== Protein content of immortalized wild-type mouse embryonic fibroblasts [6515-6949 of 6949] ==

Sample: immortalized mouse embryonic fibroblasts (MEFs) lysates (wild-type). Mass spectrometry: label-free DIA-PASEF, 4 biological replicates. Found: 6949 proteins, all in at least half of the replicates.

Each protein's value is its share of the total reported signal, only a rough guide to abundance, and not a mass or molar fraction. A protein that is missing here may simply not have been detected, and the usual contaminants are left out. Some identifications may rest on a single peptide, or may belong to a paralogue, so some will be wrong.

gene,protein,amount (ppm)
Mto1,"5-taurinomethyluridine-[tRNA] synthase subunit MTO1, mitochondrial",6.6
Rhod,Rho-related GTP-binding protein RhoD,6.6
Malt1,Mucosa-associated lymphoid tissue lymphoma translocation protein 1 homolog,6.6
Pusl1,tRNA pseudouridine synthase-like 1,6.6
Ifit2,Interferon-induced protein with tetratricopeptide repeats 2,6.6
Noc2l,Nucleolar complex protein 2 homolog,6.6
Sik2,Serine/threonine-protein kinase SIK2,6.6
Irak3,Interleukin-1 receptor-associated kinase 3,6.5
Ift20,Intraflagellar transport protein 20 homolog,6.5
Slc39a10,Zinc transporter ZIP10,6.5
MND1,Meiotic nuclear division protein 1 homolog,6.5
Timp3,Metalloproteinase inhibitor 3,6.5
PHKG2,"Phosphorylase b kinase gamma catalytic chain, liver/testis isoform",6.5
Rmc1,Regulator of MON1-CCZ1 complex,6.5
Asxl2,Putative Polycomb group protein ASXL2,6.4
Atpsckmt,ATP synthase subunit C lysine N-methyltransferase,6.4
Zfp41,Zinc finger protein 41,6.4
Tab3,TGF-beta-activated kinase 1 and MAP3K7-binding protein 3,6.4
Ino80c,INO80 complex subunit C,6.4
Loxl3,Lysyl oxidase homolog 3,6.4
Rnf4,E3 ubiquitin-protein ligase RNF4,6.4
Rnft1,E3 ubiquitin-protein ligase RNFT1,6.4
Myo1d,Unconventional myosin-Id,6.4
Pus7l,Pseudouridylate synthase PUS7L,6.4
Dhx8,ATP-dependent RNA helicase DHX8,6.4
Dtx3,Probable E3 ubiquitin-protein ligase DTX3,6.4
Mfsd1,Lysosomal dipeptide transporter MFSD1,6.3
Iqce,IQ domain-containing protein E,6.3
Hid1,Protein HID1,6.3
Sgcb,Beta-sarcoglycan,6.3
Foxc1,Forkhead box protein C1,6.3
Ofd1,Centriole and centriolar satellite protein OFD1,6.3
Pias3,E3 SUMO-protein ligase PIAS3,6.3
Dhtkd1,2-oxoadipate dehydrogenase complex component E1,6.3
Pnpla2,Patatin-like phospholipase domain-containing protein 2,6.3
KLHL20,Kelch-like protein 20,6.2
Adat1,tRNA-specific adenosine deaminase 1,6.2
Znf771,Zinc finger protein 771,6.2
Creld1,Protein disulfide isomerase Creld1,6.2
Maml1,Mastermind-like protein 1,6.2
Eva1b,Protein eva-1 homolog B,6.2
Psmc3ip,Homologous-pairing protein 2 homolog,6.2
Syf2,Pre-mRNA-splicing factor SYF2,6.2
Dctd,Deoxycytidylate deaminase,6.1
Zc3h11a,Zinc finger CCCH domain-containing protein 11A,6.1
Lrsam1,E3 ubiquitin-protein ligase LRSAM1,6.1
Ddx52,Probable ATP-dependent RNA helicase DDX52,6.1
Cyp4f3/Cyp4f14,Cytochrome P450 4F3,6.1
Prr12,Proline-rich protein 12,6.1
Mgme1,Mitochondrial genome maintenance exonuclease 1,6.1
Osbpl5,Oxysterol-binding protein-related protein 5,6.1
Fra10ac1,Protein FRA10AC1 homolog,6.1
Fbh1,F-box DNA helicase 1,6.1
Lmbrd1,Lysosomal cobalamin transport escort protein LMBD1,6.1
Lrrc58,Leucine-rich repeat-containing protein 58,6
Tspan15,Tetraspanin-15,6
Pms2,Mismatch repair endonuclease PMS2,6
Nmnat1,Nicotinamide/nicotinic acid mononucleotide adenylyltransferase 1,6
Sirt4,"NAD-dependent protein lipoamidase sirtuin-4, mitochondrial",6
Ccndbp1,Cyclin-D1-binding protein 1,6
Slc35c2,Solute carrier family 35 member C2,5.9
Evc,EvC complex member EVC,5.9
Mgat4b,"Alpha-1,3-mannosyl-glycoprotein 4-beta-N-acetylglucosaminyltransferase B",5.9
Dalrd3,DALR anticodon-binding domain-containing protein 3,5.9
Vav3,Guanine nucleotide exchange factor VAV3,5.9
Vrk3,Serine/threonine-protein kinase VRK3,5.9
ETFRF1,Electron transfer flavoprotein regulatory factor 1,5.8
Dusp14,Dual specificity protein phosphatase 14,5.8
Actr5,Actin-related protein 5,5.8
ST7,Suppressor of tumorigenicity 7 protein,5.8
Vezt,Vezatin,5.8
Shb,SH2 domain-containing adapter protein B,5.8
Cx3cl1,Fractalkine,5.8
Pex10,Peroxisome biogenesis factor 10,5.8
Hook2,Protein Hook homolog 2,5.8
Gtf2h1,General transcription factor IIH subunit 1,5.8
F3,Tissue factor,5.8
Tnc,Tenascin,5.8
S100A16,Protein S100-A16,5.8
Crtc2,CREB-regulated transcription coactivator 2,5.7
Sft2d2,Vesicle transport protein SFT2B,5.7
Heg1,Protein HEG homolog 1,5.7
Retsat,"All-trans-retinol 13,14-reductase",5.7
Acad10,Acyl-CoA dehydrogenase family member 10,5.7
Tbp,TATA-box-binding protein,5.7
Wrap73,WD repeat-containing protein WRAP73,5.7
Zmym2,Zinc finger MYM-type protein 2,5.7
Pld2,Phospholipase D2,5.7
Sh2b1,SH2B adapter protein 1,5.7
Tor4a,Torsin-4A,5.7
Plekho1,Pleckstrin homology domain-containing family O member 1,5.7
Ksr1,Kinase suppressor of Ras 1,5.7
Leprot,Leptin receptor gene-related protein,5.7
Wdr24,GATOR2 complex protein WDR24,5.6
HTRA1,Serine protease HTRA1,5.6
Sun1,SUN domain-containing protein 1,5.6
Nme4,"Nucleoside diphosphate kinase, mitochondrial",5.6
Irs1,Insulin receptor substrate 1,5.6
Nol10,Nucleolar protein 10,5.6
SVBP,Small vasohibin-binding protein,5.6
Dcaf11,DDB1- and CUL4-associated factor 11,5.6
Smyd4,Protein-lysine N-methyltransferase SMYD4,5.6
Ddx59,Probable ATP-dependent RNA helicase DDX59,5.5
Ccnb1,G2/mitotic-specific cyclin-B1,5.5
Arhgap32,Rho GTPase-activating protein 32,5.5
Gbp6,Guanylate-binding protein 6,5.5
Osbpl6,Oxysterol-binding protein-related protein 6,5.5
Plxdc2,Plexin domain-containing protein 2,5.5
Scaf1,"Splicing factor, arginine/serine-rich 19",5.5
Jmjd7,Bifunctional peptidase and (3S)-lysyl hydroxylase Jmjd7,5.5
Dmwd,Dystrophia myotonica WD repeat-containing protein,5.5
Snx13,Sorting nexin-13,5.5
Trappc6a,Trafficking protein particle complex subunit 6A,5.5
Clcn3,H(+)/Cl(-) exchange transporter 3,5.5
Unc119,Protein unc-119 homolog A,5.4
Ice2,Little elongation complex subunit 2,5.4
Rhoq,Rho-related GTP-binding protein RhoQ,5.4
Plac8,Placenta-specific gene 8 protein,5.4
Fam110b,Protein FAM110B,5.4
Glcci1,Glucocorticoid-induced transcript 1 protein,5.4
Fam117b,Protein FAM117B,5.4
Fam110a,Protein FAM110A,5.4
Capn7,Calpain-7,5.4
Ankrd44,Serine/threonine-protein phosphatase 6 regulatory ankyrin repeat subunit B,5.4
Cdkal1,Threonylcarbamoyladenosine tRNA methylthiotransferase,5.4
Bmal1,Basic helix-loop-helix ARNT-like protein 1,5.3
Nfya,Nuclear transcription factor Y subunit alpha,5.3
Rad9a,Cell cycle checkpoint control protein RAD9A,5.3
Rbm15,RNA-binding protein 15,5.3
Nsd3,Histone-lysine N-methyltransferase NSD3,5.3
Senp1,Sentrin-specific protease 1,5.3
Polg,DNA polymerase subunit gamma-1,5.3
Ttc38,Tetratricopeptide repeat protein 38,5.3
FAM131B,Protein FAM131B,5.2
Dynlt3,Dynein light chain Tctex-type 3,5.2
USP20,Ubiquitin carboxyl-terminal hydrolase 20,5.2
Hydin,Hydrocephalus-inducing protein,5.2
Znf511,Zinc finger protein 511,5.2
Klhl6,Kelch-like protein 6,5.2
Znf346,Zinc finger protein 346,5.2
Smarcal1,SWI/SNF-related matrix-associated actin-dependent regulator of chromatin subfamily A-like protein 1,5.2
Senp8,Sentrin-specific protease 8,5.2
Wdr75,WD repeat-containing protein 75,5.2
Chchd1,Small ribosomal subunit protein mS37,5.2
Thoc6,THO complex subunit 6 homolog,5.2
Fosl2,Fos-related antigen 2,5.2
Abcd4,Lysosomal cobalamin transporter ABCD4,5.2
Tgfb1,Transforming growth factor beta-1 proprotein,5.2
Thoc1,THO complex subunit 1,5.2
Mbtps1,Membrane-bound transcription factor site-1 protease,5.2
Radil,Ras-associating and dilute domain-containing protein,5.2
Depdc5,GATOR1 complex protein DEPDC5,5.2
Grb14,Growth factor receptor-bound protein 14,5.1
Il13ra1,Interleukin-13 receptor subunit alpha-1,5.1
Tmem63b,Mechanosensitive cation channel TMEM63B,5.1
FGF2,Fibroblast growth factor 2,5.1
Msh3,DNA mismatch repair protein Msh3,5.1
Trub1,Pseudouridylate synthase TRUB1,5.1
Sos2,Son of sevenless homolog 2,5.1
Bcl2,Apoptosis regulator Bcl-2,5.1
Taf1,Transcription initiation factor TFIID subunit 1,5.1
Sdc3,Syndecan-3,5.1
Selenow,Selenoprotein W,5.1
PEX12,Peroxisome assembly protein 12,5.1
Wee1,Wee1-like protein kinase,5
Zfat,Zinc finger protein ZFAT,5
Med12,Mediator of RNA polymerase II transcription subunit 12,5
Fbxl19,F-box/LRR-repeat protein 19,5
RSL24D1,Probable ribosome biogenesis protein RLP24,5
Gpr108,Protein GPR108,5
SYTL2,Synaptotagmin-like protein 2,5
Nphp1,Nephrocystin-1,5
Rbm45,RNA-binding protein 45,5
Mme,Neprilysin,5
Grem1,Gremlin-1,5
Pptc7,Protein phosphatase PTC7 homolog,5
Ehmt1,Histone-lysine N-methyltransferase EHMT1,5
Ints8,Integrator complex subunit 8,5
Ndufa3,NADH dehydrogenase [ubiquinone] 1 alpha subcomplex subunit 3,4.9
Aptx,Aprataxin,4.9
Cited2,Cbp/p300-interacting transactivator 2,4.9
Mgst1,Microsomal glutathione S-transferase 1,4.9
Hif1an,Hypoxia-inducible factor 1-alpha inhibitor,4.9
Slc45a4,Solute carrier family 45 member 4,4.9
Zscan21,Zinc finger and SCAN domain-containing protein 21,4.9
Togaram1,TOG array regulator of axonemal microtubules protein 1,4.9
Cep97,Centrosomal protein of 97 kDa,4.9
Ssx2ip,Afadin- and alpha-actinin-binding protein,4.9
Bbs9,Protein PTHB1,4.9
Edrf1,Erythroid differentiation-related factor 1,4.8
Tomm7,Mitochondrial import receptor subunit TOM7 homolog,4.8
Zeb2,Zinc finger E-box-binding homeobox 2,4.8
Ifi27l2b,Interferon alpha-inducible protein 27-like protein 2B,4.8
Cbx2,Chromobox protein homolog 2,4.8
Top3a,DNA topoisomerase 3-alpha,4.8
Tfeb,Transcription factor EB,4.8
Frmd5,FERM domain-containing protein 5,4.8
Sorbs2,Sorbin and SH3 domain-containing protein 2,4.8
Kif7,Kinesin-like protein KIF7,4.7
Syn1,Synapsin-1,4.7
Htatip2,Protein HTATIP2,4.7
Dapp1,Dual adapter for phosphotyrosine and 3-phosphotyrosine and 3-phosphoinositide,4.7
Med19,Mediator of RNA polymerase II transcription subunit 19,4.7
Faap20,Fanconi anemia core complex-associated protein 20,4.7
Mllt3,Protein AF-9,4.7
Rflnb,Refilin-B,4.7
H2-T23,"H-2 class I histocompatibility antigen, D-37 alpha chain",4.7
Nfkbie,NF-kappa-B inhibitor epsilon,4.7
Cpeb4,Cytoplasmic polyadenylation element-binding protein 4,4.7
Txlng,Gamma-taxilin,4.6
Usp45,Ubiquitin carboxyl-terminal hydrolase 45,4.6
Afg1l,AFG1-like ATPase,4.6
Spp1,Osteopontin,4.6
Tiam2,Rho guanine nucleotide exchange factor TIAM2,4.6
Rftn1,Raftlin,4.6
Stard9,StAR-related lipid transfer protein 9,4.5
Sass6,Spindle assembly abnormal protein 6 homolog,4.5
Pdrg1,p53 and DNA damage-regulated protein 1,4.5
Tmem14c,Transmembrane protein 14C,4.5
Mcur1,Mitochondrial calcium uniporter regulator 1,4.5
Tyw5,tRNA wybutosine-synthesizing protein 5,4.5
Usb1,U6 snRNA phosphodiesterase 1,4.4
Ccdc174,Coiled-coil domain-containing protein 174,4.4
Nipa1,Magnesium transporter NIPA1,4.4
Usp30,Ubiquitin carboxyl-terminal hydrolase 30,4.4
Nipbl,Nipped-B-like protein,4.4
Arl10,ADP-ribosylation factor-like protein 10,4.4
Secisbp2,Selenocysteine insertion sequence-binding protein 2,4.4
Suds3,Sin3 histone deacetylase corepressor complex component SDS3,4.4
Brd8,Bromodomain-containing protein 8,4.3
Ess2,Splicing factor ESS-2 homolog,4.3
Scap,Sterol regulatory element-binding protein cleavage-activating protein,4.3
Auts2,Autism susceptibility gene 2 protein homolog,4.3
Gmcl1,Germ cell-less protein-like 1,4.3
Atf2,Cyclic AMP-dependent transcription factor ATF-2,4.2
Snx14,Sorting nexin-14,4.2
Sdhaf1,"Succinate dehydrogenase assembly factor 1, mitochondrial",4.2
Prkdc,DNA-dependent protein kinase catalytic subunit,4.2
Dennd1b,DENN domain-containing protein 1B,4.2
Rbmx2,"RNA-binding motif protein, X-linked 2",4.2
Nphp3,Nephrocystin-3,4.2
Znf516,Zinc finger protein 516,4.2
Pinx1,PIN2/TERF1-interacting telomerase inhibitor 1,4.2
Eif2ak3,Eukaryotic translation initiation factor 2-alpha kinase 3,4.2
Pigo,"GPI ethanolamine phosphate transferase 3, catalytic subunit",4.2
Polr3b,DNA-directed RNA polymerase III subunit RPC2,4.2
Sephs2,"Selenide, water dikinase 2",4.2
Pros1,Vitamin K-dependent protein S,4.2
Acd,Adrenocortical dysplasia protein,4.2
Col7a1,Collagen alpha-1(VII) chain,4.1
Gas1,Growth arrest-specific protein 1,4.1
Bdkrb2,B2 bradykinin receptor,4.1
Socs6,Suppressor of cytokine signaling 6,4.1
Nsmce3,Non-structural maintenance of chromosomes element 3 homolog,4.1
Nav3,Neuron navigator 3,4.1
Ythdc1,YTH domain-containing protein 1,4.1
Usp28,Ubiquitin carboxyl-terminal hydrolase 28,4.1
BTBD9,BTB/POZ domain-containing protein 9,4.1
Samd14,Sterile alpha motif domain-containing protein 14,4
LIPE,Hormone-sensitive lipase,4
Hscb,Iron-sulfur cluster co-chaperone protein HscB,4
Setd1a,Histone-lysine N-methyltransferase SETD1A,4
Rnf138,E3 ubiquitin-protein ligase RNF138,4
Orc5,Origin recognition complex subunit 5,4
Tbc1d12,TBC1 domain family member 12,4
Dtnb,Dystrobrevin beta,4
NR2C1,Nuclear receptor subfamily 2 group C member 1,4
Rad54b,DNA repair and recombination protein RAD54B,4
Arhgef9/Spata13/Arhgef4,Rho guanine nucleotide exchange factor 9,4
Cdk20,Cyclin-dependent kinase 20,4
Palm3,Paralemmin-3,3.9
Riox1,Ribosomal oxygenase 1,3.9
Nudt18,8-oxo-dGDP phosphatase NUDT18,3.9
Nrp1,Neuropilin-1,3.9
Rbl2,Retinoblastoma-like protein 2,3.9
Rspry1,RING finger and SPRY domain-containing protein 1,3.9
Tshz3,Teashirt homolog 3,3.9
Ppp1r13b,Apoptosis-stimulating of p53 protein 1,3.9
Etv3,ETS translocation variant 3,3.8
Ngef,Ephexin-1,3.8
Dcun1d4,DCN1-like protein 4,3.8
Slc29a3,Equilibrative nucleoside transporter 3,3.8
ZNF143,Zinc finger protein 143,3.8
Samd1,Sterile alpha motif domain-containing protein 1,3.8
Tysnd1,Peroxisomal leader peptide-processing protease,3.7
Map3k5,Mitogen-activated protein kinase kinase kinase 5,3.7
Alms1,Centrosome-associated protein ALMS1,3.7
Cgref1,Cell growth regulator with EF hand domain protein 1,3.7
Rasa2,Ras GTPase-activating protein 2,3.7
Kansl3,KAT8 regulatory NSL complex subunit 3,3.6
Nsrp1,Nuclear speckle splicing regulatory protein 1,3.6
Bcdin3d,RNA 5'-monophosphate methyltransferase,3.6
Usp22,Ubiquitin carboxyl-terminal hydrolase 22,3.6
Sclt1,Sodium channel and clathrin linker 1,3.6
Prkar2a,cAMP-dependent protein kinase type II-alpha regulatory subunit,3.6
Rcor2,REST corepressor 2,3.6
Mfsd14b,Hippocampus abundant transcript-like protein 1,3.6
Ankrd27,Ankyrin repeat domain-containing protein 27,3.6
Mgp,Matrix Gla protein,3.6
Itgb1bp1,Integrin beta-1-binding protein 1,3.5
Gpatch2,G patch domain-containing protein 2,3.5
Camkmt,Calmodulin-lysine N-methyltransferase,3.5
Rbm43,RNA-binding protein 43,3.5
Bcl2l11,Bcl-2-like protein 11,3.5
Ror2,Tyrosine-protein kinase transmembrane receptor ROR2,3.5
Tmem131l,Transmembrane protein 131-like,3.5
Tmem237,Transmembrane protein 237,3.4
Gdpgp1,GDP-D-glucose phosphorylase 1,3.4
Trpc4ap,Short transient receptor potential channel 4-associated protein,3.4
IFT46,Intraflagellar transport protein 46 homolog,3.4
Cinp,Cyclin-dependent kinase 2-interacting protein,3.3
Mmp2,72 kDa type IV collagenase,3.3
Dgkz,Diacylglycerol kinase zeta,3.3
Polr1h,DNA-directed RNA polymerase I subunit RPA12,3.3
Gzf1,GDNF-inducible zinc finger protein 1,3.3
Csf1,Macrophage colony-stimulating factor 1,3.2
Ints12,Integrator complex subunit 12,3.2
TADA3,Transcriptional adapter 3,3.2
Plat,Tissue-type plasminogen activator,3.2
Ticam1,TIR domain-containing adapter molecule 1,3.2
Cutc,Copper homeostasis protein cutC homolog,3.2
Rnf149,E3 ubiquitin-protein ligase RNF149,3.2
Armc5,Armadillo repeat-containing protein 5,3.1
Gphn,Gephyrin,3.1
Gipc2,PDZ domain-containing protein GIPC2,3.1
Bbs7,BBSome complex member BBS7,3.1
Ep400,E1A-binding protein p400,3.1
Pex26,Peroxisome assembly protein 26,3.1
Kif14,Kinesin-like protein KIF14,3.1
TENT2,Poly(A) RNA polymerase GLD2,3.1
Elfn1,Protein ELFN1,3.1
Herc6,E3 ISG15--protein ligase Herc6,3.1
Ccdc167,Coiled-coil domain-containing protein 167,3
Afg2b,ATPase family gene 2 protein homolog B,3
Gon4l,GON-4-like protein,3
Mtres1,Mitochondrial transcription rescue factor 1,3
Kiaa0513,Uncharacterized protein KIAA0513,3
Smc6,Structural maintenance of chromosomes protein 6,2.9
DIS3L,DIS3-like exonuclease 1,2.9
Dcbld2,"Discoidin, CUB and LCCL domain-containing protein 2",2.9
Cnst,Consortin,2.9
Rcan3,Calcipressin-3,2.9
C1s1,Complement C1s-1 subcomponent,2.9
Cxxc1,CXXC-type zinc finger protein 1,2.8
Thap4,Peroxynitrite isomerase THAP4,2.8
Noc3l,Nucleolar complex protein 3 homolog,2.8
Synpo,Synaptopodin,2.8
Myo19,Unconventional myosin-XIX,2.8
Ncbp3,Nuclear cap-binding protein subunit 3,2.8
Ralgapa1,Ral GTPase-activating protein subunit alpha-1,2.7
Rcor3,REST corepressor 3,2.7
ZNF148,Zinc finger protein 148,2.7
Polr2j,DNA-directed RNA polymerase II subunit RPB11,2.7
Fam210b,"Protein FAM210B, mitochondrial",2.7
Npr3,Atrial natriuretic peptide receptor 3,2.6
Vegfd,Vascular endothelial growth factor D,2.6
Zmym4,Zinc finger MYM-type protein 4,2.6
Hdgfl3,Hepatoma-derived growth factor-related protein 3,2.6
Scg2,Secretogranin-2,2.6
Dpcd,Protein DPCD,2.5
Usp1,Ubiquitin carboxyl-terminal hydrolase 1,2.5
Pde1a,"Dual specificity calcium/calmodulin-dependent 3',5'-cyclic nucleotide phosphodiesterase 1A",2.5
Rbm12b2/Rbm12b1,RNA-binding protein 12B-B,2.5
Ankrd11,Ankyrin repeat domain-containing protein 11,2.4
Pyroxd2,Pyridine nucleotide-disulfide oxidoreductase domain-containing protein 2,2.4
Tgfb3,Transforming growth factor beta-3 proprotein,2.4
Mex3c,RNA-binding E3 ubiquitin-protein ligase MEX3C,2.4
Xpc,DNA repair protein complementing XP-C cells homolog,2.4
Tmcc1,Transmembrane and coiled-coil domains protein 1,2.3
Gnptab,N-acetylglucosamine-1-phosphotransferase subunits alpha/beta,2.3
Fbxo11,F-box only protein 11,2.3
Ift88,Intraflagellar transport protein 88 homolog,2.3
Txndc16,Thioredoxin domain-containing protein 16,2.2
OLFML3,Olfactomedin-like protein 3,2.2
Mertk,Tyrosine-protein kinase Mer,2.2
Ift43,Intraflagellar transport protein 43 homolog,2.2
Arrdc1,Arrestin domain-containing protein 1,2.2
Gse1,Genetic suppressor element 1,2.2
Foxd1,Forkhead box protein D1,2.2
Rhoj,Rho-related GTP-binding protein RhoJ,2.2
Kdm6a,Lysine-specific demethylase 6A,2.1
Gnai1,Guanine nucleotide-binding protein G(i) subunit alpha-1,2.1
Smim12,Small integral membrane protein 12,2.1
Mgmt,Methylated-DNA--protein-cysteine methyltransferase,2.1
Nupr1,Nuclear protein 1,2.1
Tnfrsf1a,Tumor necrosis factor receptor superfamily member 1A,2
AP5M1,AP-5 complex subunit mu-1,2
Rara,Retinoic acid receptor alpha,2
Parm1,Prostate androgen-regulated mucin-like protein 1 homolog,2
Fam241a,Uncharacterized protein FAM241A,1.9
Crlf2,Cytokine receptor-like factor 2,1.9
Nek8,Serine/threonine-protein kinase Nek8,1.9
Smim1,Small integral membrane protein 1,1.9
Ophn1,Oligophrenin-1,1.9
Taf5,Transcription initiation factor TFIID subunit 5,1.8
S100g,Protein S100-G,1.8
Pnpla7,Patatin-like phospholipase domain-containing protein 7,1.8
Caap1,Caspase activity and apoptosis inhibitor 1,1.7
Troap,Tastin,1.7
Pkp4,Plakophilin-4,1.7
Rgl1,Ral guanine nucleotide dissociation stimulator-like 1,1.6
Esr1,Estrogen receptor,1.6
Phc1,Polyhomeotic-like protein 1,1.6
Cebpz,CCAAT/enhancer-binding protein zeta,1.6
Clmp,CXADR-like membrane protein,1.5
FBXO28,F-box only protein 28,1.5
Ccdc86,Coiled-coil domain-containing protein 86,1.5
Slc1a3,Excitatory amino acid transporter 1,1.5
S100a3,Protein S100-A3,1.4
Rest,RE1-silencing transcription factor,1.4
Slc22a4,Solute carrier family 22 member 4,1.4
Gpt,Alanine aminotransferase 1,1.4
Dusp23,Dual specificity protein phosphatase 23,1.4
Rgcc,Regulator of cell cycle RGCC,1.3
Srfbp1,Serum response factor-binding protein 1,1.2
Yeats4,YEATS domain-containing protein 4,1.1
Slc36a4,Neutral amino acid uniporter 4,1
TMEM164,Transmembrane protein 164,1
Sod3,Extracellular superoxide dismutase [Cu-Zn],1
Cables1,CDK5 and ABL1 enzyme substrate 1,0.99
Higd2a,HIG1 domain family member 2A,0.99
Nrg1,"Pro-neuregulin-1, membrane-bound isoform",0.93
Tle2,Transducin-like enhancer protein 2,0.92
Rgp1,RAB6A-GEF complex partner protein 2,0.87
Brd9,Bromodomain-containing protein 9,0.85
TERF2IP,Telomeric repeat-binding factor 2-interacting protein 1,0.82
Akr1c18,Aldo-keto reductase family 1 member C18,0.81
Rpusd2,Pseudouridylate synthase RPUSD2,0.76
ATG4A,Cysteine protease ATG4A,0.71
Ing1,Inhibitor of growth protein 1,0.65
Tlnrd1,Talin rod domain-containing protein 1,0.54
Crls1,Cardiolipin synthase (CMP-forming),0.53
Ccn1,CCN family member 1,0.52
Rbmx,"RNA-binding motif protein, X chromosome",0.42
Znf276,Zinc finger protein 276,0.26